**Gins3 – DNA replication complex GINS protein PSF3, Mus musculus**

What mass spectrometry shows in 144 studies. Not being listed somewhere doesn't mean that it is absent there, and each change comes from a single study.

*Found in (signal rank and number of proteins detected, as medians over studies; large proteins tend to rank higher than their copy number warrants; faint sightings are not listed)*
  MIN6 cells — #1800 of 8300 (1 study)
  intestinal crypts — #1300 of 4100 (1 study)
  activated splenocytes — #1800 of 5000 (1 study)
  pluripotent stem cells — #2100 of 7000 (1 study)
  B cells — #2400 of 7500 (1 study)
  spinal cord stem cell cultures — #2400 of 7700 (1 study)
  CD4+ T cells — #2300 of 6600 (4 studies, 1900 to 4200)
  oocytes and preimplantation embryos — #1400 of 2600 (1 study)
  retinal progenitor cells — #2100 of 4700 (1 study)
  blastocyst — #2300 of 5200 (2 studies, 1900 to 2700)
  femur — #2500 of 6200 (1 study)
  thymus — #2900 of 7800 (3 studies, 2300 to 3700)
  somites — #2900 of 7500 (1 study)
  GT1-7 cells — #2000 of 3700 (1 study)
  embryo head — #2900 of 7400 (1 study)
  hepatoma cells — #3200 of 8600 (1 study)
  spermatocytes — #2900 of 7000 (1 study)
  Th2 cells — #2900 of 7200 (2 studies, 2500 to 3300)
  anterior presomitic mesoderm — #3000 of 7500 (1 study)
  MII oocytes — #2500 of 5200 (2 studies, 2400 to 2600)
  neocortex — #2500 of 5100 (1 study)
  late 2-cell embryo — #2600 of 5200 (2 studies, 2100 to 3100)
  pancreatic epithelial cells — #2600 of 5400 (1 study)
  late 1-cell embryo — #2600 of 5200 (2 studies, 2300 to 3000)
  E0771 cells — #2800 of 6000 (1 study)
  hematopoietic progenitor cells — #3000 of 6600 (1 study)
  CGR8 cells — #2900 of 6000 (1 study)
  cytotoxic T cells — #3000 of 6600 (5 studies, 2800 to 3700)
  CD8+ T cells — #3100 of 6800 (9 studies, middle half 2500 to 3800)
  bone marrow pro/pre-B cells — #2400 of 4200 (1 study)
  posterior presomitic mesoderm — #3300 of 7400 (1 study)
  primary myoblasts — #3000 of 6000 (1 study)
  spermatogonia — #3000 of 5900 (2 studies, 2500 to 3400)
  forearm bone — #3100 of 6400 (1 study)
  pancreatic cancer organoids — #2800 of 5100 (1 study)
  NIH-3T3 cells — #3200 of 6800 (3 studies, 3200 to 4000)
  BMA3.1A7 cells — #2900 of 5500 (1 study)
  blood progenitor cells — #3600 of 8300 (1 study)
  lymph node T cells — #3300 of 7000 (1 study)
  pelvis — #3100 of 6100 (1 study)
  T cells — #3300 of 6800 (2 studies, 3200 to 3400)
  Ba/F3 cells — #3100 of 5700 (1 study)
  IMG microglial cells — #3700 of 7700 (2 studies, 3300 to 4100)
  spleen — #3800 of 8100 (4 studies, 2900 to 5700)
  mast cells — #3400 of 6600 (1 study)
  embryonic cerebral cortex — #3300 of 6200 (2 studies, 2800 to 3900)
  embryonic stem cells — #3100 of 5300 (18 studies, middle half 2900 to 3300)
  BV-2 cells — #3400 of 6200 (3 studies, 2400 to 3500)
  CLU177 cells — #2800 of 4100 (1 study)
  MutuDC cells — #3500 of 6400 (1 study)
  bone marrow — #3800 of 7600 (2 studies, 3500 to 4000)
  round spermatids — #3600 of 7000 (1 study)
  Hoxb8 progenitor cells — #3000 of 4800 (1 study)
  immortalized bone marrow-derived macrophages — #3300 of 5700 (2 studies, 3300 to 3400)
  bone marrow-derived macrophages — #3500 of 6400 (4 studies, 2900 to 4700)
  B16 cells — #3400 of 5600 (1 study)
  lung tumor — #3000 of 4400 (1 study)
  head — #3400 of 5800 (1 study)
  B16-F10 cells — #3900 of 7400 (1 study)
  mIMCD3 cells — #3400 of 5400 (1 study)
  RAW264.7 cells — #3300 of 5300 (3 studies, 3000 to 3600)
  J774A.1 cells — #3600 of 5900 (1 study)
  gastruloids — #3300 of 5000 (1 study)
  AML cells — #3500 of 5600 (1 study)
  γδT17 cells — #3700 of 6100 (1 study)
  N9 microglia — #3800 of 6300 (1 study)
  embryonic fibroblasts — #3900 of 6900 (12 studies, middle half 3000 to 4200)
  Neuro-2a cells — #4100 of 7200 (2 studies, 3300 to 4900)
  neuroblastoma tumor — #4400 of 8200 (2 studies, 3400 to 5300)
  testis — #4600 of 8900 (2 studies, 3800 to 5300)
  bone marrow inflammatory monocytes — #4000 of 6700 (1 study)
  small cell lung cancer cells — #3700 of 5700 (1 study)
  ovary — #4400 of 7900 (1 study)
  C2C12 cells — #4200 of 7200 (1 study)
  MH22a cells — #4000 of 6300 (1 study)
  LLC cells — #3800 of 5500 (1 study)
  NSC-34 cells — #4300 of 6300 (1 study)
  ML-1 cells — #4500 of 7000 (1 study)
  intestine — #5000 of 7800 (2 studies, 4400 to 5500)
  Hepa 1-6 cells — #5100 of 7800 (1 study)
  spinal cord macrophages — #5300 of 8400 (1 study)
  pancreatic cancer cells — #5000 of 7100 (1 study)

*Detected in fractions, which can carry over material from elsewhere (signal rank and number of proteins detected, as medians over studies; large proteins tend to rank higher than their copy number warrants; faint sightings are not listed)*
  bone marrow, cytoplasm — #1900 of 7300 (1 study)

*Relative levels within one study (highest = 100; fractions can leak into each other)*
  fractions of neural stem cells: cytosol 100, whole 49, nucleus 26

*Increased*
  activated vs naive [primary B cells from mouse lymph nodes]: quantified only in Activated control (n=3)
  LPS and IL-4 (24 h) vs naive [CD19+ B cells sorted from lymph nodes of adult C57BL/6 mice]: quantified only in LPS + IL-4 (n=3)
  anti-CD40 (40 h) vs naive [B cells purified from lymph nodes of adult C57BL/6 mice]: quantified only in CD40 (n=3)
  anti-CD40 + IL-4 (40 h) vs naive [B cells purified from lymph nodes of adult C57BL/6 mice]: quantified only in CD40 + IL-4 (n=3)
  anti-IgM (40 h) vs naive [B cells purified from lymph nodes of adult C57BL/6 mice]: quantified only in IgM (n=3)
  anti-IgM + anti-CD40 (40 h) vs naive [B cells purified from lymph nodes of adult C57BL/6 mice]: quantified only in IgM + CD40 (n=3); this study has 2 more such comparisons
  CD3/CD28 stimulation for 48 h vs not stimulated, Foxk1 knockout [CD8+ T cells from wild-type mice]: 7.6× (n=4)
  wild-type Citrobacter rodentium infection vs uninfected [intestinal epithelial cells isolated from the colon of mice]: 1.8× (n=2)
  CDAHFD vs regular chow [liver of mice]: quantified only in CDAHFD (n=6)
  Pkp2 conditional knockout vs control [right ventricle of mice]: 1.7× (n=5)

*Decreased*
  Eif4a1 knockout vs wild type [splenic B cells from Cd23-cre mice activated for 24 h on CD40L-expressing feeder cells with IL-4]: 3× (n=3)
  Myc knockout vs control [splenic follicular B cells from mice, sorted and activated in culture with anti-IgM and IL-4 for 24 h]: 1.9× (n=3)
  rapamycin vs no rapamycin, both with anti-IgM + anti-CD40 + IL-4 [primary B cells from mouse lymph nodes, activated in culture]: 3.6× (n=3)
  TLR9 ligand added vs none, in Rock1 knockout B cells stimulated with anti-IgM and anti-CD40 [splenic CD23+ B cells from mice, purified and stimulated in vitro]: 1.4× (n=4)
  mTOR inhibitor (5 days) vs normal E4.5 [single pre-implantation mouse embryos]: 1.6× (n=4)
  Compound 27 Elovl1 inhibitor (5 days) vs vehicle [cytoplasmic fraction of bone marrow cells from INR leukemic mice co-cultured with bone marrow endothelial cells]: 1.8× (n=3)
  leukemia with heterozygous mutant IL7R vs control pro/pre-B cells [sorted CD45-intermediate B220-intermediate IgM-negative pro- and pre-B cell precursors from bone marrow of mice]: 1.8× (n=3)
  leukemia with homozygous mutant IL7R vs control pro/pre-B cells [sorted CD45-intermediate B220-intermediate IgM-negative pro- and pre-B cell precursors from bone marrow of mice]: 1.6× (n=3)
  Elp3 knockout vs control, both with 50 nM rapamycin [mouse EPP2 pancreatic cancer cells with doxycycline-induced Cas9]: 1.5× (n=5)
  day 4 neutrophils vs day 0 progenitors, control cells [neutrophils differentiated from mouse Hoxb8 cells for 4 days vs mouse Hoxb8 cell-derived progenitors, before differentiation]: 1.7× (n=3)
  IgE and IL-33 vs untreated [cultured primary mouse mast cells]: 1.6× (n=4)
  IL-4 and IL-33 vs untreated [cultured primary mouse mast cells]: 1.6× (n=4)
  IgE, IL-4 and IL-33 vs untreated [cultured primary mouse mast cells]: 2.4× (n=4)
  P0 vs E17 [neocortex lysate of CD-1 mice]: 3× (n=3)
  IFN-γ and LPS (24 h) vs untreated [mouse RAW264.7 macrophage cell line]: 3.3× (n=3, technical repeats)
  LPS vs untreated, in ROSA control knockout cells [RAW264.7-Dox-Cas9 mouse macrophage cells with Cas9 induced by doxycycline]: 1.7× (n=3)
  4 weeks vs 1 week of age [spleen of C57BL/6J mice]: 2.1× (n=10)
  8 weeks vs 4 weeks of age [spleen of C57BL/6J mice]: 1.9× (n=10)

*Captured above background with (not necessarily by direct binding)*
  HA-IKZF1 wild-type pull-down vs control cells pull-down [anti-HA pull-downs from mouse B3 pre-B cells]: quantified only in IKZF1 wild type (n=3)

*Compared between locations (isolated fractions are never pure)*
  nucleus vs cytosol [mouse neural stem cells]: 3.9× lower (n=4)